== Schizosaccharomyces pombe GTP-binding protein ypt1 (ypt1) [P11620] ==

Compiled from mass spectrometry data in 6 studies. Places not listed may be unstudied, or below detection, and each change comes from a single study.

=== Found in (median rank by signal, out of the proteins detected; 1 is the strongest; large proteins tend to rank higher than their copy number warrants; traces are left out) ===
• cultured cells  no. 320 of 1800 (4 studies, 250 to 430)

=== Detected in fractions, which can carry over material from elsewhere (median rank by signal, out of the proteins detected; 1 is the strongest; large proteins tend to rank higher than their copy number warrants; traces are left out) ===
• cultured cells, culture medium  no. 360 of 2800 (1 study)

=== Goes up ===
• Schizosaccharomyces pombe whole-cell lysates; phosphate-free medium for 12 h vs before starvation: 1.3×
• Schizosaccharomyces pombe whole-cell lysates; phosphate-free medium for 24 h vs before starvation: 1.4×
• culture medium of Schizosaccharomyces pombe cells grown in defined synthetic medium for 12 h; phosphate starvation for 12 h vs phosphate-replete medium: 2× (n=3)